PI15 – Peptidase inhibitor 15 in Homo sapiens

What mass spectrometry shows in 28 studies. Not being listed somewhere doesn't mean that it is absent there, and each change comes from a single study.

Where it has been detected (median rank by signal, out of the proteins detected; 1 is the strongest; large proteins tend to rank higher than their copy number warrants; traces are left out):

  differentiated neurons — #150 of 3200 (1 study)
  diffuse intrinsic pontine glioma cells — #240 of 3300 (1 study)
  seminal plasma — #120 of 780 (1 study)
  semen — #190 of 1300 (2 studies, 130 to 260)
  temporal artery — #520 of 4200 (1 study)
  occipital artery — #650 of 4200 (1 study)
  cancer cell lines — #990 of 7300 (1 study)
  A2780 cells — #1000 of 6100 (2 studies, 1000 to 1100)
  iPSC-derived astrocytes (Homo sapiens with JC polyomavirus) — #2700 of 7600 (1 study)
  sperm — #2100 of 4500 (4 studies, 510 to 3300)
  kidney organoids — #2400 of 4200 (1 study)
  glioblastoma cells — #3300 of 7200 (1 study)
  prostate — #2800 of 4700 (2 studies, 1200 to 4300)
  cerebral organoids — #3000 of 5100 (2 studies, 2700 to 3300)
  JHOC-5 cells — #3200 of 5100 (1 study)
  colon — #3300 of 4800 (1 study)
  iPSC-derived astrocytes — #3500 of 5200 (1 study)
  HAP1 cells — #4700 of 7100 (1 study)
  pancreatic tumor — #5300 of 7600 (1 study)

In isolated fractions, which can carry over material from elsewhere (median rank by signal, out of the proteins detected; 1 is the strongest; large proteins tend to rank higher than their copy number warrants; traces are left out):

  iPSC-derived astrocytes, culture medium — #520 of 3100 (1 study)

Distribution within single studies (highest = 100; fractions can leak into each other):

  A2780 cells 100, JHOC-5 cells 50

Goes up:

  albumin-depleted amniotic fluid from pregnant women; about 26 weeks vs about 20 weeks of gestation: 1.6x (n=7)
  albumin-depleted amniotic fluid from pregnant women; about 31-33 weeks vs about 20 weeks of gestation: 2.6x (n=7)
  human cerebral organoids derived from stem cells; day 120 vs day 0 of differentiation: 3.3x (n=4)
  human neocortex-derived neuroepithelial stem cell cultures; 30 days of differentiation vs undifferentiated stem cells: 34x (n=3)
  human neocortex-derived neuroepithelial stem cell cultures; 60 days of differentiation vs undifferentiated stem cells: 54x (n=3)
  human neocortex-derived neuroepithelial stem cell cultures; 90 days of differentiation vs undifferentiated stem cells: 39x (n=3)
  human neocortex-derived neuroepithelial stem cell cultures; 120 days of differentiation vs undifferentiated stem cells: 21x (n=2)
  human MHH-ES-1 Ewing sarcoma cells with doxycycline-inducible EWSR1-FLI1 shRNA; doxycycline-induced EWSR1-FLI1 knockdown vs untreated: 4.7x (n=3)
  human POE Ewing sarcoma cells with doxycycline-inducible EWSR1-FLI1 shRNA; doxycycline-induced EWSR1-FLI1 knockdown vs untreated: 3.3x (n=3)

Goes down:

  surgically resected breast tissue from patients with triple-negative breast cancer; triple-negative breast tumor vs matched adjacent non-tumor tissue: 3.5x (n=9)
  human neural stem cells differentiated in culture for 14 days vs human neural stem cells in culture; 14 days of differentiation (PBS) vs undifferentiated: 4.7x (n=3)
  proliferative early-passage human IMR90 lung fibroblasts; Inflachromene (5 days) vs untreated: 1.9x (n=3)
  proliferative early-passage human IMR90 lung fibroblasts; DMAG-17 (3 days) vs untreated: 1.7x (n=3)
  proliferative early-passage human IMR90 lung fibroblasts; serum starvation (0.01% FBS, 1 day) vs complete medium: 1.6x (n=3)

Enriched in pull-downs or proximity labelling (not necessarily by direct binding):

  human NCI-H69 small cell lung cancer cells; EZH2 ProtA-TurboID vs IgG control, after DMSO: 2.6x (n=3)